Cricetulus griseus I79_011518 (Lactoylglutathione lyase)

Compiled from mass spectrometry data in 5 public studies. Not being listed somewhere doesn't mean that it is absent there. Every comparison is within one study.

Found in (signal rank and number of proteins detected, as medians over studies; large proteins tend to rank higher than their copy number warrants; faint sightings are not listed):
CHO cells; #380 of 1100 (1 study)
CHO-K1 cells; #880 of 4400 (3 studies, 730 to 890)
CHO-K1GS cells; #2800 of 4700 (1 study)

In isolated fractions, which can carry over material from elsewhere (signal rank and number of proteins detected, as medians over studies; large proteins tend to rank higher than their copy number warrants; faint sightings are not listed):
CHO cells, culture medium; #300 of 1400 (1 study)